== PICBP – Calmodulin binding protein PICBP in Arabidopsis thaliana ==

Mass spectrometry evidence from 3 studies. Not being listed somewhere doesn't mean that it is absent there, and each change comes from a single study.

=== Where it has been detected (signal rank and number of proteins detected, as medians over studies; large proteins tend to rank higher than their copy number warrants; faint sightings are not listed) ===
seedling [no. 3000 of 4900 (3 studies, 2700 to 3200)]

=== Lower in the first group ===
72 h white light vs 0 h (etiolated) — whole seedlings of Arabidopsis thaliana Col-0 grown 3 days in the dark — 1.8x (n=3)
96 h white light vs 0 h (etiolated) — whole seedlings of Arabidopsis thaliana Col-0 grown 3 days in the dark — 4.6x (n=3)